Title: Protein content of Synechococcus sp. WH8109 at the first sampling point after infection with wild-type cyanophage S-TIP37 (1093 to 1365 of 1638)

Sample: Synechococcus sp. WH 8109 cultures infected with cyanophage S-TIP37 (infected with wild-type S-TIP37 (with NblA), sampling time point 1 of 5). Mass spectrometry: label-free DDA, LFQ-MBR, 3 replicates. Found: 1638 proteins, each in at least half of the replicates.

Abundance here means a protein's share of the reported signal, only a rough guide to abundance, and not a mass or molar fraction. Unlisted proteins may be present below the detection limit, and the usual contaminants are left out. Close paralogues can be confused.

Elongator protein 3/MiaB/NifB (Syncc8109_0313): 53 ppm; FAD-dependent protein C-terminal domain-containing protein (Syncc8109_1981): 53 ppm; Putative pre-16S rRNA nuclease (yqgF): 53 ppm; Glutamate--cysteine ligase, putative (Syncc8109_0410): 53 ppm; Putative ribonuclease II (Syncc8109_1326): 53 ppm; YciI-like protein (Syncc8109_1696): 53 ppm; Helix-hairpin-helix motif family protein (Syncc8109_2193): 53 ppm; CinA-like protein (cinA): 53 ppm; Putative 3-hydroxyacid dehydrogenase (Syncc8109_2664): 53 ppm; RNA polymerase sigma factor (Syncc8109_1850): 52 ppm; Nif11 domain-containing protein (Syncc8109_1693): 52 ppm; UDP-N-acetylmuramoylalanine--D-glutamate ligase (murD): 51 ppm; Putative muramidase (Syncc8109_1217): 51 ppm; Isoprenyl transferase (uppS): 51 ppm; Glutamate dehydrogenase/leucine dehydrogenase-like protein (Syncc8109_0220): 51 ppm; N-acetylmuramoyl-L-alanine amidase (Syncc8109_1280): 51 ppm; PDZ/DHR/GLGF protein (Syncc8109_1713): 50 ppm; Putative transcriptional regulator (Syncc8109_2368): 50 ppm; ATP-dependent helicase HrpB (Syncc8109_2408): 50 ppm; UDP-N-acetylmuramoyl-tripeptide--D-alanyl-D-alanine ligase (murF): 50 ppm.
Putative ABC transporter (Syncc8109_0201): 50 ppm; D-amino acid oxidase (Syncc8109_2743): 50 ppm; Addiction module antitoxin RelB (Syncc8109_0945): 50 ppm; Uncharacterized protein (Syncc8109_0082): 50 ppm; DUF1997 domain-containing protein (Syncc8109_0242): 49 ppm; Glucosylglycerol-phosphate synthase (ggpS): 49 ppm; Putative deoxyribodipyrimidine photolyase (Syncc8109_0211): 49 ppm; Putative polyA polymerase (Syncc8109_0180): 49 ppm; DUF2130 domain-containing protein (Syncc8109_1613): 49 ppm; Photosystem II protein D1 (psbA1): 49 ppm; Nucleoside triphosphate pyrophosphatase (maf): 49 ppm; Putative 2-octaprenyl-6-methoxyphenol 4-monooxygenase UbiH (ubiH): 49 ppm; DUF3598 domain-containing protein (Syncc8109_0339): 49 ppm; Band 7 protein (Syncc8109_2308): 49 ppm; Formyltetrahydrofolate deformylase (purU): 49 ppm; Poly A polymerase family protein (Syncc8109_2501): 49 ppm; Lipopolysaccharide assembly protein A domain-containing protein (Syncc8109_1355): 49 ppm; Hemolysin A (Syncc8109_2282): 49 ppm; Uncharacterized protein (Syncc8109_1415): 48 ppm; Geranylgeranyl pyrophosphate synthase (crtE): 48 ppm.
Cyclic nucleotide-binding domain (CNMP-BD) protein (Syncc8109_2657): 48 ppm; Syncc8109_1179: 48 ppm; LD-carboxypeptidase (Syncc8109_0679): 48 ppm; Uncharacterized protein (Syncc8109_0048): 47 ppm; Endoribonuclease YbeY (ybeY): 47 ppm; Serine aminopeptidase S33 domain-containing protein (Syncc8109_2136): 47 ppm; tRNA-dihydrouridine(20/20a) synthase (Syncc8109_0016): 47 ppm; Anhydro-N-acetylmuramic acid kinase (anmK): 47 ppm; Serine acetyltransferase (cysE): 47 ppm; Cell division inhibitor (Syncc8109_2466): 47 ppm; beta-N-acetylhexosaminidase (Syncc8109_2455): 46 ppm; Polyphosphate kinase (ppk): 46 ppm; Uncharacterized protein (Syncc8109_2539): 46 ppm; Cytochrome f (petA): 46 ppm; 4'-phosphopantetheinyl transferase domain-containing protein (Syncc8109_0785): 46 ppm; Small ribosomal subunit biogenesis GTPase RsgA (rsgA): 46 ppm; Uncharacterized protein (Syncc8109_1518): 46 ppm; DUF3598 domain-containing protein (Syncc8109_2714): 46 ppm; Heat shock protein DnaJ-like protein (dnaJ2): 46 ppm; Ribonuclease P protein component of ribozyme (rnpA): 46 ppm.
UPF0033 domain-containing protein (Syncc8109_0024): 45 ppm; Secreted protein MPB70-like protein (Syncc8109_0690): 45 ppm; Uncharacterized protein (Syncc8109_1777): 45 ppm; Putative HAD superfamily phosphatase (gph): 45 ppm; Formamidopyrimidine-DNA glycosylase (mutM): 45 ppm; Nitrate reductase (narB): 45 ppm; HAD-superfamily hydrolase subfamily IA, variant 3 (Syncc8109_1346): 44 ppm; DNA primase (dnaG): 44 ppm; Prokaryotic-type class I peptide chain release factors domain-containing protein (Syncc8109_2652): 44 ppm; Glycine dehydrogenase (decarboxylating) (gcvP): 44 ppm; Crossover junction endodeoxyribonuclease RuvC (ruvC): 44 ppm; SsrA-binding protein (smpB): 44 ppm; Putative glycosyltransferase (Syncc8109_0177): 43 ppm; Putative short-chain dehydrogenase family protein (Syncc8109_1420): 43 ppm; Putative precorrin-8X methylmutase CobH (cobH): 43 ppm; Putative 8-amino-7-oxononanoate synthase (bioF): 43 ppm; Putative glycosyltransferase (Syncc8109_0097): 42 ppm; Ferredoxin-dependent biliverdin reductase (pcyA): 42 ppm; YprB ribonuclease H-like domain-containing protein (Syncc8109_0224): 42 ppm; Putative precorrin-6y methylase (cobL): 42 ppm.
Gcp-like domain-containing protein (Syncc8109_2499): 42 ppm; RNA-binding S4 (Syncc8109_0859): 42 ppm; tRNA/rRNA methyltransferase (SpoU) (spoU): 42 ppm; carbonic anhydrase (Syncc8109_2711): 41 ppm; DUF760 domain-containing protein (Syncc8109_1568): 41 ppm; Ribosomal protein L11 methyltransferase (prmA): 41 ppm; Photosystem II reaction center protein H (psbH): 41 ppm; Prolyl 4-hydroxylase, alpha subunit (Syncc8109_2594): 41 ppm; Anti-sigma factor antagonist (Syncc8109_1531): 41 ppm; asparagine synthase (glutamine-hydrolyzing) (asnB): 41 ppm; Methylenetetrahydrofolate reductase (Syncc8109_2514): 41 ppm; Light-independent protochlorophyllide reductase subunit B-like C-terminal domain-containing protein (Syncc8109_1399): 41 ppm; Bacteriophage-like protein (Syncc8109_2405): 41 ppm; Secretion protein HlyD (Syncc8109_2384): 41 ppm; Photosystem II reaction center protein L (psbL): 41 ppm; Syncc8109_2565: 41 ppm; Putative glycosyltransferase (Syncc8109_1459): 41 ppm; Ribosomal RNA small subunit methyltransferase I (rsmI): 41 ppm; Phosphoglucosamine mutase (glmM): 40 ppm; Tail tubular protein A (STIP37_33): 40 ppm.
NAD/FAD-dependent oxidoreductase (Syncc8109_0954): 40 ppm; Peptidase metallopeptidase domain-containing protein (Syncc8109_1685): 40 ppm; Uncharacterized protein (Syncc8109_1043): 40 ppm; BaiN-like insert domain-containing protein (Syncc8109_0018): 40 ppm; Cyclic pyranopterin monophosphate synthase (moaC): 39 ppm; Putative bilin biosynthesis protein (CpeY) (Syncc8109_0451): 39 ppm; 6-carboxy-5,6,7,8-tetrahydropterin synthase (Syncc8109_1682): 39 ppm; tRNA-specific adenosine deaminase (cumB): 39 ppm; Lipoprotein (Syncc8109_0570): 39 ppm; Ycf66-like protein (Syncc8109_2350): 38 ppm; Uncharacterized protein (Syncc8109_0939): 38 ppm; HTH cro/C1-type domain-containing protein (Syncc8109_1012): 38 ppm; Phytoene synthase (crtB): 38 ppm; Imidazole glycerol phosphate synthase, glutamine amidotransferase subunit (hisH): 38 ppm; Uncharacterized protein (Syncc8109_1064): 38 ppm; DNA photolyase domain of deoxyribodipyrimidine photolyase (Syncc8109_0210): 37 ppm; DNA ligase D 3'-phosphoesterase domain-containing protein (Syncc8109_2339): 37 ppm; Secondary thiamine-phosphate synthase enzyme (Syncc8109_0740): 37 ppm; Phycobilin lyase beta subunit (rpcF): 37 ppm; Uncharacterized protein (Syncc8109_1184): 37 ppm.
N-(5'-phosphoribosyl)anthranilate isomerase (trpF): 37 ppm; NAD-dependent epimerase/dehydratase domain-containing protein (Syncc8109_1673): 37 ppm; Putative RNA methylase family UPF0020 (Syncc8109_2336): 37 ppm; Translocation and assembly module TamB-like protein (Syncc8109_1666): 37 ppm; o-succinylbenzoate synthase (menC): 37 ppm; Putative pterin-4-alpha-carbinolamine dehydratase (phhB): 37 ppm; Uncharacterized protein (Syncc8109_0173): 37 ppm; UDP-N-acetylmuramoyl-L-alanyl-D-glutamate--2,6-diaminopimelate ligase (murE): 37 ppm; DNA polymerase 3'-5' exonuclease region (STIP37_17A): 37 ppm; UvrABC system protein C (uvrC): 37 ppm; Lipid A disaccharide synthetase-like protein (Syncc8109_0422): 36 ppm; Uncharacterized protein (Syncc8109_1645): 36 ppm; Putative phycobilisome polypeptide (Syncc8109_0472): 36 ppm; AhpC/TSA antioxidant enzyme domain-containing protein (Syncc8109_2000): 36 ppm; tRNA uridine 5-carboxymethylaminomethyl modification enzyme MnmG (mnmG): 36 ppm; Putative cytosine deaminase (codA): 36 ppm; DUF680 domain-containing protein (STIP37_29): 36 ppm; DUF1400 domain-containing protein (Syncc8109_2056): 36 ppm; Putative nicotinate-nucleotide adenylyltransferase (nadD): 36 ppm; Uncharacterized protein (Syncc8109_2265): 36 ppm.
Uncharacterized protein (Syncc8109_0912): 36 ppm; Uncharacterized protein (Syncc8109_2617): 36 ppm; Glutamine-dependent NAD(+) synthetase (nadE): 36 ppm; Molybdenum cofactor biosynthesis protein E (Molydbopterin converting factor large subunit) (moaE): 35 ppm; Selenide,water dikinase (Syncc8109_0184): 35 ppm; Glutamine amidotransferase of anthranilate synthase or para-aminobenzoate synthase (pabA): 35 ppm; adenosylhomocysteine nucleosidase (pfs): 35 ppm; Biotin biosynthesis (bioC): 35 ppm; Uncharacterized protein (Syncc8109_1371): 35 ppm; Dehydrogenase (Syncc8109_1993): 35 ppm; Photolyase protein family (Syncc8109_1297): 34 ppm; HTH araC/xylS-type domain-containing protein (Syncc8109_0456): 34 ppm; Putative high light inducible protein (hli5): 34 ppm; DUF4336 domain-containing protein (Syncc8109_1569): 34 ppm; ATPases involved in chromosome partitioning-like protein (Syncc8109_2448): 34 ppm; era: 34 ppm; ABM domain-containing protein (Syncc8109_1839): 34 ppm; Phosphoribulokinase/uridine kinase family enzyme (Syncc8109_1344): 34 ppm; Putative uracil phosphoribosyltransferase (Syncc8109_1429): 34 ppm; SprT-like domain-containing protein (Syncc8109_2627): 34 ppm.
Protein translocase subunit SecE (secE): 34 ppm; Glycosyltransferase RgtA/B/C/D-like domain-containing protein (Syncc8109_2468): 34 ppm; Putative transcriptional regulator (Syncc8109_1244): 34 ppm; Glucose-inhibited division protein A (Syncc8109_1327): 33 ppm; 2OG-Fe(II) oxygenase family protein (Syncc8109_0909): 33 ppm; ATP-dependent DNA helicase RecG (recG): 33 ppm; Exonuclease (STIP37_18): 33 ppm; lactoylglutathione lyase (gloA): 33 ppm; Exonuclease involved in mRNA processing (Syncc8109_1208): 33 ppm; Uncharacterized protein (Syncc8109_0009): 33 ppm; Uncharacterized protein (Syncc8109_1408): 33 ppm; Syncc8109_1405: 33 ppm; Endonuclease (STIP37_14): 32 ppm; DNA 3'-5' helicase (recB): 32 ppm; Putative multidrug efflux ABC transporter (Syncc8109_0092): 32 ppm; isochorismate synthase (menF): 32 ppm; Adenosylcobinamide kinase (cobP): 32 ppm; Putative Fe-S oxidoreductase (Syncc8109_2426): 31 ppm; FAD-binding domain-containing protein (Syncc8109_1247): 31 ppm; S-adenosylmethionine:tRNA ribosyltransferase-isomerase (queA): 31 ppm.
tRNA(Ile)-lysidine synthase (mesJ): 31 ppm; ABC transporter, substrate binding protein, possibly Mn (Syncc8109_1173): 31 ppm; UDP-N-acetylglucosamine 1-carboxyvinyltransferase (murA): 31 ppm; Methyl-accepting chemotaxis protein (Syncc8109_0475): 31 ppm; Cytochrome b6-f complex subunit 4 (petD): 31 ppm; Uncharacterized protein (Syncc8109_2344): 31 ppm; Uroporphyrinogen-III synthase (hemD): 30 ppm; Uncharacterized protein (Syncc8109_1780): 30 ppm; Nucleoside 2-deoxyribosyltransferase (Syncc8109_0720): 30 ppm; tRNA-(MS(2)IO(6)A)-hydroxylase-like protein (Syncc8109_0555): 30 ppm; Serine/threonine specific protein phosphatase (Syncc8109_0734): 30 ppm; Molecular chaperone DnaJ (Syncc8109_1407): 30 ppm; Ribosomal RNA small subunit methyltransferase E (Syncc8109_1403): 30 ppm; Type II alternative RNA polymerase sigma factor, sigma-70 family (Syncc8109_0120): 30 ppm; Polynucleotidyl transferase (Syncc8109_0267): 30 ppm; DUF1543 domain-containing protein (Syncc8109_1198): 30 ppm; Plastoquinol terminal oxidase (Syncc8109_1706): 29 ppm; Armadillo-like helical-containing protein (Syncc8109_2726): 29 ppm; Uncharacterized protein (Syncc8109_1115): 29 ppm; Pseudouridine synthase (Syncc8109_2085): 29 ppm.
Coenzyme A biosynthesis bifunctional protein CoaBC (dfp): 29 ppm; Pyridoxamine 5'-phosphate oxidase Alr4036 family FMN-binding domain-containing protein (Syncc8109_0913): 29 ppm; Purine nucleoside phosphorylase (Syncc8109_1980): 29 ppm; ATP-dependent dethiobiotin synthetase BioD (bioD): 29 ppm; Primosomal protein N' (priA): 29 ppm; Urease accessory protein UreD (ureD): 28 ppm; Phosphohistidine phosphatase, SixA (Syncc8109_2524): 28 ppm; Uncharacterized protein (Syncc8109_2004): 28 ppm; Syncc8109_2634: 28 ppm; YtxH domain-containing protein (Syncc8109_0484): 28 ppm; tRNA-dihydrouridine synthase (Syncc8109_2124): 28 ppm; Syncc8109_1395: 28 ppm; ATPase BadF/BadG/BcrA/BcrD type domain-containing protein (Syncc8109_0277): 28 ppm; UDP-N-acetylglucosamine--N-acetylmuramyl-(pentapeptide) pyrophosphoryl-undecaprenol N-acetylglucosamine transferase (murG): 28 ppm; Queuine tRNA-ribosyltransferase (tgt): 28 ppm; SGNH hydrolase-type esterase domain-containing protein (Syncc8109_1397): 28 ppm; tRNA N6-adenosine threonylcarbamoyltransferase (tsaD): 28 ppm; J domain-containing protein (Syncc8109_1189): 28 ppm; DUF2993 domain-containing protein (Syncc8109_1003): 27 ppm; DNA repair protein RecN (recN): 27 ppm.
Transcriptional regulator, LuxR family (Syncc8109_2515): 27 ppm; Cobaltochelatase, CobN subunit (CobN): 27 ppm; Uncharacterized protein (Syncc8109_1596): 27 ppm; Putative LdpA protein (ldpA): 27 ppm; Fe2OG dioxygenase domain-containing protein (Syncc8109_2267): 27 ppm; Amidase, hydantoinase/carbamoylase (Syncc8109_2692): 27 ppm; tRNA (guanine(26)-N(2))-dimethyltransferase (Syncc8109_2090): 27 ppm; GST N-terminal domain-containing protein (Syncc8109_1710): 27 ppm; Protein arginine methyltransferase/ NDUFAF7 superfamily (Syncc8109_1219): 27 ppm; Lipopolysaccharide assembly protein A domain-containing protein (Syncc8109_2511): 27 ppm; GTP 3',8-cyclase (moaA): 27 ppm; Putative alkylated DNA repair protein (alkB): 26 ppm; Uncharacterized protein (Syncc8109_1183): 26 ppm; Uncharacterized protein (Syncc8109_2067): 26 ppm; DUF4278 domain-containing protein (Syncc8109_1754): 26 ppm; Glutamate racemase (murI): 26 ppm; Peptidase family M20/M25/M40 (Syncc8109_1059): 26 ppm; NlpC/P60 domain-containing protein (Syncc8109_0346): 26 ppm; UDP-N-acetylenolpyruvoylglucosamine reductase (murB): 26 ppm; Fe-S cluster protein (Syncc8109_1349): 26 ppm.
Uncharacterized protein (Syncc8109_0605): 25 ppm; DUF3326 domain-containing protein (Syncc8109_2264): 25 ppm; Metal-binding protein (Syncc8109_1230): 25 ppm; Cupin 2 conserved barrel domain-containing protein (Syncc8109_0340): 25 ppm; Uncharacterized protein (Syncc8109_2059): 25 ppm; Mannose-6-phosphate isomerase WbpW-like protein (Syncc8109_0978): 25 ppm; AB hydrolase-1 domain-containing protein (Syncc8109_0121): 25 ppm; Aminotransferase class IV (Syncc8109_2667): 25 ppm; Putative peptidase U32 family protein (Syncc8109_1448): 25 ppm; Peptidyl-prolyl cis-trans isomerase (Syncc8109_2093): 25 ppm; Protein kinase domain-containing protein (Syncc8109_2762): 25 ppm; Thiamine-binding protein domain-containing protein (Syncc8109_2029): 25 ppm; Peptidase M41 domain-containing protein (Syncc8109_0731): 24 ppm; cysteine desulfurase (nifS): 24 ppm; Ribonucleotide reductase (Class II) (Syncc8109_1934): 24 ppm; Uncharacterized protein (Syncc8109_1398): 24 ppm; Putative thiamine biosynthesis oxidoreductase (thiO): 24 ppm; Uncharacterized protein (Syncc8109_2646): 24 ppm; Uncharacterized protein (Syncc8109_2062): 24 ppm; Uncharacterized protein (Syncc8109_0764): 24 ppm.
5-formyltetrahydrofolate cyclo-ligase (Syncc8109_2049): 24 ppm; Asparaginase (yccC): 24 ppm; NAD-dependent epimerase/dehydratase domain-containing protein (Syncc8109_2715): 23 ppm; Signal peptidase I (lepB): 23 ppm; Lipopolysaccharide assembly protein A domain-containing protein (Syncc8109_0674): 23 ppm; DUF6321 domain-containing protein (STIP37_27): 23 ppm; Phycobilin lyase alpha subunit (rpcE): 23 ppm; Hydroxyacylglutathione hydrolase (gloB): 23 ppm; Alpha amylase, catalytic subdomain protein (Syncc8109_2669): 23 ppm; Uncharacterized protein (Syncc8109_0787): 23 ppm; Putative peptidase (Syncc8109_2361): 23 ppm; Thymidylate synthase (thyX): 23 ppm; MnmC-like methyltransferase domain-containing protein (Syncc8109_1558): 23 ppm.